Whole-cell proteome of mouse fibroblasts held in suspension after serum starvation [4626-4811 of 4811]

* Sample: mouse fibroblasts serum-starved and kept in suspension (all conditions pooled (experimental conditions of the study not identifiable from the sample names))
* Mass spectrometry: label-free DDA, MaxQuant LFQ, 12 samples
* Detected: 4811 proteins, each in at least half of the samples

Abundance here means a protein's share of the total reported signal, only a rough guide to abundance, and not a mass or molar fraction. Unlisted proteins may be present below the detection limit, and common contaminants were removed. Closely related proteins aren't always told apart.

4626. Gatc Glutamyl-tRNA(Gln) amidotransferase subunit C, mitochondrial [Q8CBY0] | 2.1 ppm, detected in 8 of 12
4627. Scara5 Scavenger receptor class A member 5 [Q8K299] | 2.1 ppm, detected in 7 of 12
4628. Vamp2 Vesicle-associated membrane protein 2 [P63044] | 2 ppm, detected in 6 of 12
4629. Helb DNA helicase B [Q6NVF4] | 2 ppm, detected in 8 of 12
4630. Magt1 Dolichyl-diphosphooligosaccharide--protein glycosyltransferase subunit MAGT1 [Q9CQY5] | 2 ppm, detected in 7 of 12
4631. Cx3cl1 Fractalkine [O35188] | 2 ppm, detected in 6 of 12
4632. Wipi1 WD repeat domain phosphoinositide-interacting protein 1 [Q8R3E3] | 2 ppm, detected in 7 of 12
4633. Kif1c Kinesin-like protein KIF1C [O35071] | 2 ppm, detected in 7 of 12
4634. Wdr45b WD repeat domain phosphoinositide-interacting protein 3 [Q9CR39] | 2 ppm, detected in 7 of 12
4635. Stx18 Syntaxin-18 [Q8VDS8] | 2 ppm, detected in 7 of 12
4636. Becn1 Beclin-1 [O88597] | 2 ppm, detected in 6 of 12
4637. Usp28 Ubiquitin carboxyl-terminal hydrolase 28 [Q5I043] | 2 ppm, detected in 11 of 12
4638. Vps41 Vacuolar protein sorting-associated protein 41 homolog [Q5KU39] | 2 ppm, detected in 8 of 12
4639. Pgs1 CDP-diacylglycerol--glycerol-3-phosphate 3-phosphatidyltransferase, mitochondrial [Q8BHF7] | 2 ppm, detected in 7 of 12
4640. Ttc17 Tetratricopeptide repeat protein 17 [E9PVB5] | 2 ppm, detected in 9 of 12
4641. Itm2b Integral membrane protein 2B [O89051] | 2 ppm, detected in 11 of 12
4642. Trmt11 tRNA (guanine(10)-N(2))-methyltransferase TRMT11 [Q9CWH5] | 2 ppm, detected in 11 of 12
4643. Tti2 TELO2-interacting protein 2 [Q8BGV4] | 1.9 ppm, detected in 8 of 12
4644. Keap1 Kelch-like ECH-associated protein 1 [Q9Z2X8] | 1.9 ppm, detected in 7 of 12
4645. Pop4 Ribonuclease P protein subunit p29 [Q9CR08] | 1.9 ppm, detected in 7 of 12
4646. Pcif1 mRNA (2'-O-methyladenosine-N(6)-)-methyltransferase [P59114] | 1.9 ppm, detected in 7 of 12
4647. Zhx3 Zinc fingers and homeoboxes protein 3 [Q8C0Q2] | 1.9 ppm, detected in 6 of 12
4648. Vma12 Vacuolar ATPase assembly protein VMA12 [Q5SYH2] | 1.9 ppm, detected in 8 of 12
4649. Ndufaf1 Complex I intermediate-associated protein 30, mitochondrial [Q9CWX2] | 1.9 ppm, detected in 6 of 12
4650. Trmt10a tRNA methyltransferase 10 homolog A [Q8C1Z8] | 1.9 ppm, detected in 7 of 12
4651. Mars2 Methionine--tRNA ligase, mitochondrial [Q499X9] | 1.9 ppm, detected in 7 of 12
4652. Pars2 Probable proline--tRNA ligase, mitochondrial [Q8CFI5] | 1.9 ppm, detected in 9 of 12
4653. Glrx2 Glutaredoxin-2, mitochondrial [Q923X4] | 1.9 ppm, detected in 6 of 12
4654. Znf131 Zinc finger protein 131 [Q8K3J5] | 1.9 ppm, detected in 11 of 12
4655. Ndor1 NADPH-dependent diflavin oxidoreductase 1 [A2AI05] | 1.9 ppm, detected in 8 of 12
4656. Mgme1 Mitochondrial genome maintenance exonuclease 1 [Q9CXC3] | 1.9 ppm, detected in 6 of 12
4657. Nbea Neurobeachin [Q9EPN1] | 1.9 ppm, detected in 6 of 12
4658. Polr3d DNA-directed RNA polymerase III subunit RPC4 [Q91WD1] | 1.9 ppm, detected in 7 of 12
4659. Ergic2 Endoplasmic reticulum-Golgi intermediate compartment protein 2 [Q9CR89] | 1.9 ppm, detected in 8 of 12
4660. Mkln1 Muskelin [O89050] | 1.9 ppm, detected in 7 of 12
4661. Cutc Copper homeostasis protein cutC homolog [Q9D8X1] | 1.9 ppm, detected in 11 of 12
4662. Zc3h7a Zinc finger CCCH type containing 7 A [E9PWW6] | 1.9 ppm, detected in 8 of 12
4663. Mdp1 Magnesium-dependent phosphatase 1 [Q9D967] | 1.9 ppm, detected in 6 of 12
4664. Lgals8 Galectin-8 [Q9JL15] | 1.9 ppm, detected in 10 of 12
4665. Stk39 STE20/SPS1-related proline-alanine-rich protein kinase [Q9Z1W9] | 1.9 ppm, detected in 9 of 12
4666. Mrfap1 MORF4 family-associated protein 1 [Q9CQL7] | 1.8 ppm, detected in 7 of 12
4667. Clcn5 H(+)/Cl(-) exchange transporter 5 [Q9WVD4] | 1.8 ppm, detected in 8 of 12
4668. Rhob Rho-related GTP-binding protein RhoB [P62746] | 1.8 ppm, detected in 6 of 12
4669. Frmd8 FERM domain-containing protein 8 [Q3UFK8] | 1.8 ppm, detected in 7 of 12
4670. Ciz1 CDKN1A interacting zinc finger protein 1 [Q3UUV0] | 1.8 ppm, detected in 7 of 12
4671. Iqsec1 IQ motif and SEC7 domain-containing protein 1 [Q8R0S2] | 1.8 ppm, detected in 9 of 12
4672. Fv1 Friend virus susceptibility protein 1 [P70213] | 1.8 ppm, detected in 6 of 12
4673. Parp4 Protein mono-ADP-ribosyltransferase PARP4 [E9PYK3] | 1.8 ppm, detected in 6 of 12
4674. Scrn3 Secernin-3 [Q3TMH2] | 1.8 ppm, detected in 9 of 12
4675. Gtf2h1 General transcription factor IIH subunit 1 [Q9DBA9] | 1.7 ppm, detected in 9 of 12
4676. Gemin6 Gem-associated protein 6 [Q9CX53] | 1.7 ppm, detected in 7 of 12
4677. Dop1b Protein DOP1B [Q3UHQ6] | 1.7 ppm
4678. Ldhb L-lactate dehydrogenase B chain [P16125] | 1.7 ppm, detected in 6 of 12
4679. Ift27 Intraflagellar transport protein 27 homolog [Q9D0P8] | 1.7 ppm, detected in 7 of 12
4680. Tsc2 Tuberin [Q61037] | 1.7 ppm, detected in 6 of 12
4681. Nrbf2 Nuclear receptor-binding factor 2 [Q8VCQ3] | 1.7 ppm, detected in 9 of 12
4682. Fbxo7 F-box only protein 7 [Q3U7U3] | 1.7 ppm, detected in 6 of 12
4683. Sigmar1 Sigma non-opioid intracellular receptor 1 [O55242] | 1.7 ppm, detected in 6 of 12
4684. Abt1 Activator of basal transcription 1 [Q9QYL7] | 1.7 ppm, detected in 6 of 12
4685. Atg9a Autophagy-related protein 9A [Q68FE2] | 1.7 ppm, detected in 6 of 12
4686. Fam177a1 Protein FAM177A1 [Q8BR63] | 1.7 ppm, detected in 8 of 12
4687. Ube2l6 Ubiquitin/ISG15-conjugating enzyme E2 L6 [Q9QZU9] | 1.7 ppm, detected in 6 of 12
4688. Phkb Phosphorylase b kinase regulatory subunit beta [Q7TSH2] | 1.7 ppm, detected in 6 of 12
4689. Ak9 Adenylate kinase 9 [G3UYQ4] | 1.7 ppm
4690. Rapgef2 Rap guanine nucleotide exchange factor 2 [Q8CHG7] | 1.7 ppm, detected in 7 of 12
4691. Usp40 Ubiquitin carboxyl-terminal hydrolase 40 [Q8BWR4] | 1.7 ppm, detected in 6 of 12
4692. Smg5 Nonsense-mediated mRNA decay factor SMG5 [Q6ZPY2] | 1.7 ppm, detected in 8 of 12
4693. Zmym2 Zinc finger MYM-type protein 2 [Q9CU65] | 1.7 ppm, detected in 6 of 12
4694. Kbtbd2 Kelch repeat and BTB domain-containing protein 2 [G3X9X1] | 1.7 ppm, detected in 8 of 12
4695. Exog Nuclease EXOG, mitochondrial [Q8C163] | 1.7 ppm, detected in 6 of 12
4696. Scamp2 Secretory carrier-associated membrane protein 2 [Q9ERN0] | 1.7 ppm, detected in 6 of 12
4697. Bcr Breakpoint cluster region protein [Q6PAJ1] | 1.7 ppm, detected in 6 of 12
4698. Arvcf Splicing regulator ARVCF [P98203] | 1.7 ppm, detected in 8 of 12
4699. Pafah2 Platelet-activating factor acetylhydrolase 2, cytoplasmic [Q8VDG7] | 1.6 ppm, detected in 6 of 12
4700. Edem3 ER degradation-enhancing alpha-mannosidase-like protein 3 [Q2HXL6] | 1.6 ppm, detected in 8 of 12
4701. Znhit2 Zinc finger HIT domain-containing protein 2 [Q9QY66] | 1.6 ppm, detected in 6 of 12
4702. Cldnd1 Claudin domain-containing protein 1 [Q9CQX5] | 1.6 ppm, detected in 8 of 12
4703. Mettl15 12S rRNA N(4)-cytidine methyltransferase METTL15 [Q9DCL4] | 1.6 ppm, detected in 6 of 12
4704. Rtf2 Replication termination factor 2 [Q99K95] | 1.6 ppm, detected in 7 of 12
4705. Chid1 Chitinase domain-containing protein 1 [Q922Q9] | 1.6 ppm, detected in 6 of 12
4706. Armh3 Armadillo-like helical domain-containing protein 3 [Q6PD19] | 1.6 ppm, detected in 8 of 12
4707. Slc10a7 Sodium/bile acid cotransporter 7 [Q5PT53] | 1.6 ppm, detected in 10 of 12
4708. Rfx5 DNA-binding protein Rfx5 [Q9JL61] | 1.6 ppm, detected in 10 of 12
4709. Camlg Guided entry of tail-anchored proteins factor CAMLG [P49070] | 1.6 ppm, detected in 6 of 12
4710. Snx16 Sorting nexin-16 [Q8C080] | 1.6 ppm, detected in 7 of 12
4711. Abhd17b Alpha/beta hydrolase domain-containing protein 17B [Q7M759] | 1.6 ppm, detected in 6 of 12
4712. Lrba Lipopolysaccharide-responsive and beige-like anchor protein [Q9ESE1] | 1.6 ppm, detected in 7 of 12
4713. Prkrip1 PRKR-interacting protein 1 [Q9CWV6] | 1.5 ppm, detected in 6 of 12
4714. Wdr44 WD repeat-containing protein 44 [Q6NVE8] | 1.5 ppm, detected in 7 of 12
4715. Cd276 CD276 antigen [Q8VE98] | 1.5 ppm, detected in 9 of 12
4716. Mea1 Male-enhanced antigen 1 [Q64327] | 1.5 ppm, detected in 8 of 12
4717. Arhgap12 Rho GTPase-activating protein 12 [Q8C0D4] | 1.5 ppm, detected in 9 of 12
4718. Zranb3 DNA annealing helicase and endonuclease ZRANB3 [Q6NZP1] | 1.5 ppm, detected in 7 of 12
4719. Ppt2 Lysosomal thioesterase PPT2 [O35448] | 1.5 ppm, detected in 6 of 12
4720. Arhgap18 Rho GTPase-activating protein 18 [Q8K0Q5] | 1.5 ppm, detected in 6 of 12
4721. Fuca1 Tissue alpha-L-fucosidase [Q99LJ1] | 1.5 ppm, detected in 7 of 12
4722. Foxred2 FAD-dependent oxidoreductase domain-containing protein 2 [Q3USW5] | 1.5 ppm, detected in 8 of 12
4723. Efr3a Protein EFR3 homolog A [Q8BG67] | 1.5 ppm
4724. Dcun1d5 DCN1-like protein 5 [Q9CXV9] | 1.5 ppm, detected in 7 of 12
4725. Trappc11 Trafficking protein particle complex subunit 11 [B2RXC1] | 1.5 ppm, detected in 6 of 12
4726. Xdh Xanthine dehydrogenase/oxidase [Q00519] | 1.5 ppm, detected in 7 of 12
4727. Suds3 Sin3 histone deacetylase corepressor complex component SDS3 [Q8BR65] | 1.4 ppm, detected in 7 of 12
4728. Entpd5 Ectonucleoside triphosphate diphosphohydrolase 5 [Q9WUZ9] | 1.4 ppm, detected in 7 of 12
4729. Kctd17 Potassium channel tetramerisation domain containing 17 [A0A2R8VKL1] | 1.4 ppm, detected in 9 of 12
4730. Qrsl1 Glutamyl-tRNA(Gln) amidotransferase subunit A, mitochondrial [Q9CZN8] | 1.4 ppm, detected in 8 of 12
4731. Dnajc24 DnaJ homolog subfamily C member 24 [Q91ZF0] | 1.4 ppm, detected in 7 of 12
4732. Sumf1 Formylglycine-generating enzyme [Q8R0F3] | 1.4 ppm, detected in 6 of 12
4733. Ap3s2 AP-3 complex subunit sigma-2 [Q8BSZ2] | 1.4 ppm, detected in 6 of 12
4734. Zbtb21 Zinc finger and BTB domain containing 21 [G3X9A3] | 1.4 ppm, detected in 6 of 12
4735. Hs1bp3 HCLS1-binding protein 3 [Q3TC93] | 1.4 ppm, detected in 6 of 12
4736. Fbxl4 F-box/LRR-repeat protein 4 [Q8BH70] | 1.4 ppm, detected in 11 of 12
4737. Wdr54 WD repeat-containing protein 54 [Q9R0D8] | 1.4 ppm, detected in 6 of 12
4738. Stard5 StAR-related lipid transfer protein 5 [Q9EPQ7] | 1.4 ppm, detected in 6 of 12
4739. Pigb GPI alpha-1,2-mannosyltransferase 3 [Q9JJQ0] | 1.4 ppm, detected in 6 of 12
4740. Ssbp2 Single-stranded DNA-binding protein 2 [Q9CYZ8] | 1.4 ppm, detected in 6 of 12
4741. Wdfy3 WD repeat and FYVE domain-containing protein 3 [Q6VNB8] | 1.4 ppm, detected in 7 of 12
4742. Rbsn Rabenosyn-5 [Q80Y56] | 1.4 ppm, detected in 7 of 12
4743. Ssna1 Microtubule nucleation factor SSNA1 [Q9JJ94] | 1.4 ppm, detected in 6 of 12
4744. Fam32a Protein FAM32A [Q9CR80] | 1.4 ppm, detected in 6 of 12
4745. Actr5 Actin-related protein 5 [Q80US4] | 1.3 ppm, detected in 8 of 12
4746. Tapt1 Transmembrane anterior posterior transformation protein 1 [Q4VBD2] | 1.3 ppm, detected in 6 of 12
4747. Mpv17 Mitochondrial inner membrane protein Mpv17 [P19258] | 1.3 ppm, detected in 7 of 12
4748. Oscp1 Protein OSCP1 [Q8BHW2] | 1.3 ppm, detected in 7 of 12
4749. Cic Protein capicua homolog [Q924A2] | 1.3 ppm, detected in 7 of 12
4750. Nfatc2ip NFATC2-interacting protein [O09130] | 1.3 ppm, detected in 6 of 12
4751. Zfp91 E3 ubiquitin-protein ligase ZFP91 [Q62511] | 1.3 ppm, detected in 6 of 12
4752. Frk Tyrosine-protein kinase FRK [Q922K9] | 1.3 ppm, detected in 6 of 12
4753. Cry1 Cryptochrome-1 [P97784] | 1.3 ppm, detected in 7 of 12
4754. Rusf1 RUS family member 1 [A0A0R4J0B5] | 1.3 ppm, detected in 6 of 12
4755. Mtnd1 NADH-ubiquinone oxidoreductase chain 1 [P03888] | 1.3 ppm, detected in 6 of 12
4756. Rapgef1 CRK SH3-binding GNRP [Q91ZZ2] | 1.2 ppm, detected in 7 of 12
4757. Mcm8 DNA helicase MCM8 [Q9CWV1] | 1.2 ppm, detected in 6 of 12
4758. Tigar Fructose-2,6-bisphosphatase TIGAR [Q8BZA9] | 1.2 ppm, detected in 6 of 12
4759. Chuk Inhibitor of nuclear factor kappa-B kinase subunit alpha [Q60680] | 1.2 ppm, detected in 6 of 12
4760. Numb Protein numb homolog [Q9QZS3] | 1.2 ppm, detected in 6 of 12
4761. Tpmt Thiopurine S-methyltransferase [O55060] | 1.2 ppm, detected in 7 of 12
4762. Dicer1 Endoribonuclease Dicer [Q8R418] | 1.2 ppm, detected in 7 of 12
4763. Lrrc14 Leucine-rich repeat-containing protein 14 [Q8VC16] | 1.2 ppm, detected in 6 of 12
4764. Hps6 BLOC-2 complex member HPS6 [Q8BLY7] | 1.2 ppm, detected in 8 of 12
4765. Itsn2 Intersectin-2 [Q9Z0R6] | 1.2 ppm, detected in 6 of 12
4766. Mcm10 Protein MCM10 homolog [Q0VBD2] | 1.2 ppm, detected in 6 of 12
4767. Banp Protein BANP [Q8VBU8] | 1.2 ppm, detected in 10 of 12
4768. Pcyt2 Ethanolamine-phosphate cytidylyltransferase [Q922E4] | 1.1 ppm, detected in 6 of 12
4769. Wdr35 WD repeat-containing protein 35 [Q8BND3] | 1.1 ppm, detected in 6 of 12
4770. Commd2 COMM domain-containing protein 2 [Q8BXC6] | 1.1 ppm, detected in 6 of 12
4771. Cnp 2',3'-cyclic-nucleotide 3'-phosphodiesterase [P16330] | 1.1 ppm, detected in 7 of 12
4772. Ccdc30 Coiled-coil domain-containing protein 30 [Q8BVF4] | 1.1 ppm, detected in 6 of 12
4773. Skp2 S-phase kinase-associated protein 2 [Q9Z0Z3] | 1.1 ppm, detected in 6 of 12
4774. Pomk Protein O-mannose kinase [Q3TUA9] | 1.1 ppm, detected in 6 of 12
4775. Pde3b cGMP-inhibited 3',5'-cyclic phosphodiesterase 3B [Q61409] | 1.1 ppm, detected in 6 of 12
4776. Ogn Mimecan [Q62000] | 1.1 ppm, detected in 11 of 12
4777. Mettl21A Protein N-lysine methyltransferase METTL21A [Q9CQL0] | 1.1 ppm, detected in 7 of 12
4778. Mtr Methionine synthase [A6H5Y3] | 1.1 ppm, detected in 7 of 12
4779. Anapc16 Anaphase-promoting complex subunit 16 [Q9CPV2] | 1.1 ppm, detected in 7 of 12
4780. Nsmce3 Non-structural maintenance of chromosomes element 3 homolog [Q9CPR8] | 1 ppm, detected in 7 of 12
4781. Arl6 ADP-ribosylation factor-like protein 6 [O88848] | 0.99 ppm, detected in 7 of 12
4782. Dhrsx Polyprenol dehydrogenase [Q8VBZ0] | 0.99 ppm, detected in 7 of 12
4783. Tmem126b Complex I assembly factor TMEM126B, mitochondrial [Q9D1R1] | 0.99 ppm, detected in 6 of 12
4784. Retsat All-trans-retinol 13,14-reductase [Q64FW2] | 0.96 ppm, detected in 7 of 12
4785. Naaa N-acylethanolamine-hydrolyzing acid amidase [Q9D7V9] | 0.95 ppm, detected in 6 of 12
4786. Zswim8 Zinc finger SWIM domain-containing protein 8 [Q3UHH1] | 0.95 ppm, detected in 6 of 12
4787. Qsox2 Sulfhydryl oxidase 2 [Q3TMX7] | 0.92 ppm, detected in 7 of 12
4788. Vrk3 Serine/threonine-protein kinase VRK3 [Q8K3G5] | 0.91 ppm, detected in 7 of 12
4789. Gas2 Growth arrest-specific protein 2 [P11862] | 0.9 ppm, detected in 6 of 12
4790. Hdac4 Histone deacetylase 4 [Q6NZM9] | 0.89 ppm, detected in 6 of 12
4791. Tatdn1 Deoxyribonuclease TATDN1 [Q6P8M1] | 0.85 ppm, detected in 8 of 12
4792. Ercc1 DNA excision repair protein ERCC-1 [P07903] | 0.82 ppm, detected in 6 of 12
4793. Rmc1 Regulator of MON1-CCZ1 complex [Q8VC42] | 0.82 ppm, detected in 6 of 12
4794. Sil1 Nucleotide exchange factor SIL1 [Q9EPK6] | 0.81 ppm, detected in 7 of 12
4795. Plxna1 Plexin-A1 [P70206] | 0.8 ppm, detected in 6 of 12
4796. Gpam Glycerol-3-phosphate acyltransferase 1, mitochondrial [Q61586] | 0.79 ppm, detected in 7 of 12
4797. Hmbox1 Homeobox-containing protein 1 [Q8BJA3] | 0.79 ppm, detected in 6 of 12
4798. Dhrs7 Dehydrogenase/reductase SDR family member 7 [Q9CXR1] | 0.75 ppm, detected in 7 of 12
4799. Pex11b Peroxisomal membrane protein 11B [Q9Z210] | 0.74 ppm, detected in 6 of 12
4800. Bsdc1 BSD domain-containing protein 1 [Q80Y55] | 0.74 ppm, detected in 6 of 12
4801. Hmces Abasic site processing protein HMCES [Q8R1M0] | 0.64 ppm, detected in 6 of 12
4802. Alcam CD166 antigen [Q61490] | 0.61 ppm, detected in 6 of 12
4803. Lmtk2 Serine/threonine-protein kinase LMTK2 [Q3TYD6] | 0.6 ppm, detected in 6 of 12
4804. Stxbp4 Syntaxin-binding protein 4 [Q9WV89] | 0.59 ppm, detected in 6 of 12
4805. Zfp362 Zinc finger protein 362 [B1ASA5] | 0.59 ppm, detected in 6 of 12
4806. Zmiz1/Zmiz2 Zinc finger MIZ domain-containing protein 1 [Q6P1E1] | 0.58 ppm, detected in 6 of 12
4807. Trmt44 Probable tRNA (uracil-O(2)-)-methyltransferase [Q9D2Q2] | 0.52 ppm, detected in 11 of 12
4808. N4bp1 NEDD4-binding protein 1 [Q6A037] | 0.49 ppm, detected in 6 of 12
4809. Acad10 Acyl-CoA dehydrogenase family member 10 [Q8K370] | 0.48 ppm, detected in 6 of 12
4810. Ttc19 Tetratricopeptide repeat protein 19, mitochondrial [Q8CC21] | 0.39 ppm, detected in 6 of 12
4811. Klf16 Krueppel-like factor 16 [P58334] | 0.18 ppm, detected in 7 of 12